**Polar metabolites in colonic mucosa of germ-free C57BL/6J mice**

Adult male C57BL/6J mice were raised in gnotobiotic isolators with no gut microbes, and their colonic mucosa was scraped without any prior stress exposure. Polar small molecules were profiled by untargeted reversed-phase LC-MS in positive ion mode.

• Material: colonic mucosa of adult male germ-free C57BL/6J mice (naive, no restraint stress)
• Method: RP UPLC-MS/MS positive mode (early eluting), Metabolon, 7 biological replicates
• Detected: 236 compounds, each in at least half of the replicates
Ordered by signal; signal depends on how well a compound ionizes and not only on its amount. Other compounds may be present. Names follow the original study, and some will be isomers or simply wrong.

1. Creatine
2. Glutamic acid
3. Proline
4. Arginine
5. Betaine
6. Choline
7. Phenylalanine
8. Leucine
9. Methionine
10. Isoleucine
11. Alanine
12. Glutamic acid gamma-methyl ester
13. Threonine
14. Lysine
15. Glycerophosphocholine
16. Carnitine
17. Aspartic acid
18. Glutamine
19. CAR 2:0
20. Nicotinamide
21. Serine
22. Phosphocholine
23. Tyrosine
24. Phosphate
25. Betaine aldehyde
26. Tryptophan
27. Xanthine
28. Asparagine
29. Glycine
30. Methylphosphate
31. Glycerophosphoethanolamine
32. GABA
33. Glutathione disulfide
34. N,N,N-Trimethyl-5-aminovaleric acid
35. N,N,N-Trimethyl-alanylproline betaine
36. Creatinine
37. ADMA or SDMA
38. beta-Alanine
39. Citrulline
40. 4-Guanidinobutanoic acid
41. Ornithine
42. N6,N6,N6-Trimethyllysine
43. Adenosine
44. Methionine sulfoxide
45. Deoxycarnitine
46. trans-4-Hydroxyproline
47. CAR 4:0;OH
48. N6,N6-Dimethyllysine
49. Urea
50. CAR 3:0
51. Prolylglycine
52. Trigonelline
53. N6-Carboxymethyllysine
54. Guanidoacetic acid
55. N6-Carboxyethyllysine
56. Cysteine-glutathione disulfide
57. Hypotaurine
58. Spermidine
59. Pantothenic acid
60. Thioproline
61. 5-Hydroxyindoleacetic acid
62. Kynurenine
63. Argininosuccinic acid
64. 5'-Methylthioadenosine
65. Cytidine
66. N1-Methyl-4-pyridone-3-carboxamide
67. AMP
68. Glutathione
69. Pipecolic acid
70. Stachydrine
71. CAR 4:0
72. Cysteine
73. 2-Oxoarginine (tentative)
74. CAR 5:0
75. Urocanic acid
76. N6-Methyllysine
77. 3-Methylhistidine
78. Fructosyllysine
79. Pyridoxal
80. 5-Aminovaleric acid
81. 1-Pyrroline-5-carboxylic acid
82. N-Acetylarginine
83. Adenine
84. N-Monomethylarginine
85. gamma-Glutamyl-epsilon-lysine
86. N-Acetylglucosamine or N-Acetylgalactosamine
87. gamma-Glutamylglycine
88. Ergothioneine
89. Dimethylglycine
90. gamma-Glutamylglutamine
91. gamma-Glutamylvaline
92. 3-Hydroxyisovalerylcarnitine
93. Ascorbic acid
94. IMP
95. Pro-Hyp-Pro
96. Cadaverine
97. gamma-Glutamylmethionine
98. gamma-Glutamylleucine
99. Cystathionine
100. CMP
101. 1-Methylnicotinamide
102. N-Acetylglutamic acid
103. N-Acetylserine
104. 3-Aminoisobutyric acid
105. Glycerophosphoglycerol
106. gamma-Glutamylglutamic acid
107. Nicotinamide N-oxide
108. gamma-Glutamylhistidine
109. Nicotinic acid riboside
110. gamma-Glutamylserine
111. Riboflavin
112. Fucose
113. Carboxymethylarginine
114. gamma-Glutamyllysine
115. Carboxyethyl-GABA
116. Glycerophosphoserine (tentative)
117. N-Methyl-GABA
118. Nicotinic acid
119. 2-Aminoadipic acid
120. Dihydroxyacetone phosphate
121. Homocitrulline
122. N-Acetylisoputreanine
123. beta-Guanidinopropionic acid
124. Hercynine (tentative)
125. Thiamine
126. Hydroxy-N6,N6,N6-trimethyllysine (tentative)
127. Glycylvaline
128. GMP
129. N-Acetylmethionine sulfoxide
130. Glycerol 3-phosphate
131. Spermine
132. gamma-Glutamylthreonine
133. S-Adenosylmethionine
134. N1-Methyl-2-pyridone-5-carboxamide
135. Thiamine monophosphate
136. N-Acetylglutamine
137. Pyridoxamine
138. N-Acetylaspartic acid
139. Methyl glucopyranoside
140. 1-Methylhistidine
141. N1-Acetylspermidine or N8-Acetylspermidine
142. Cysteinylglycine
143. 7-Methylguanine
144. gamma-Glutamyltyrosine
145. Anserine
146. S-Methylcysteine
147. 1-Methyladenosine
148. Argininic acid (tentative)
149. Glycerophosphoinositol (tentative)
150. Sarcosine
151. Isoputreanine
152. Phe-Gly
153. gamma-Glutamylisoleucine (tentative)
154. 2-Hydroxyglutaric acid
155. Imidazoleacetic acid
156. Succinylcarnitine
157. 2'-Deoxycytidine
158. 3-Ureidopropionic acid
159. 5-(Galactosylhydroxy)lysine
160. CAR 6:0;OH
161. Glycitein
162. CAR 4:1
163. Ophthalmic acid
164. N2,N2-Dimethylguanosine
165. 3-Methylcytidine
166. gamma-Glutamylphenylalanine
167. Indole-3-carboxaldehyde
168. Pyroglutamine (tentative)
169. N-Acetylasparagine
170. 1-Methylinosine
171. O-Methyltyrosine
172. CAR 6:0;DC
173. 2'-O-Methylcytidine
174. 2-Pyrrolidineacetic acid
175. Serotonin	detected in 6 of 7
176. Histidine methyl ester
177. N-Acetylglucosaminylasparagine
178. 2-Aminoheptanoic acid
179. Glycylleucine
180. N-Acetylproline	detected in 6 of 7
181. Tiglylcarnitine
182. 5-Hydroxylysine
183. Guanine
184. Leucylglutamine (tentative)
185. N-Acetylglycine
186. N-Acetylhistidine
187. gamma-Glutamyltryptophan
188. Mevalonolactone
189. 1-Methyl-4-imidazoleacetic acid
190. Glycylisoleucine	detected in 5 of 7
191. Pyridoxamine 5'-phosphate
192. Alanylleucine
193. Putrescine
194. Homostachydrine (tentative)
195. Leucylglycine	detected in 4 of 7
196. 3-Amino-2-piperidone
197. Phosphoserine
198. CAR 3:0;DC
199. 4-Hydroxybutyric acid	detected in 6 of 7
200. Dihydrobiopterin
201. Formiminoglutamic acid
202. Picolinic acid
203. Diacetylchitobiose
204. Cytosine
205. Cystine	detected in 4 of 7
206. 1-Methylhistamine	detected in 6 of 7
207. N-Acetylputrescine
208. N-Methylproline	detected in 4 of 7
209. 2-Piperidinone	detected in 5 of 7
210. Phe-Ala	detected in 6 of 7
211. 5-Methylthioribose (tentative)
212. Valylleucine	detected in 5 of 7
213. Imidazolepropionic acid
214. N-Acetylcitrulline	detected in 6 of 7
215. 4-Hydroxyglutamic acid	detected in 5 of 7
216. 5-Methylcytidine
217. Anthranilic acid
218. Trimethylamine N-oxide
219. Tryptophylglycine	detected in 5 of 7
220. Imidazolelactic acid	detected in 5 of 7
221. 2'-Deoxyadenosine
222. N4-Acetylcytidine
223. Methylguanidine	detected in 5 of 7
224. Valylglutamine	detected in 4 of 7
225. N-alpha-Acetylornithine	detected in 5 of 7
226. N-Acetylcysteine
227. 3-Methylglutarylcarnitine	detected in 6 of 7
228. Methionine sulfone	detected in 5 of 7
229. 1-Methyl-5-imidazoleacetic acid	detected in 4 of 7
230. Quinolinic acid
231. dCMP
232. Histamine	detected in 4 of 7
233. Cysteinesulfinic acid	detected in 5 of 7
234. N-Carbamoylalanine	detected in 6 of 7
235. 3-Ureidoisobutyric acid	detected in 6 of 7
236. gamma-Glutamylcitrulline (tentative)	detected in 4 of 7

Free amino acids such as proline, arginine, phenylalanine, leucine and methionine rank high alongside creatine and glutamate. Microbiota-dependent compounds such as N,N,N-trimethyl-5-aminovaleric acid and deoxycarnitine sit far lower than in colonized mucosa, as expected without a microbiota.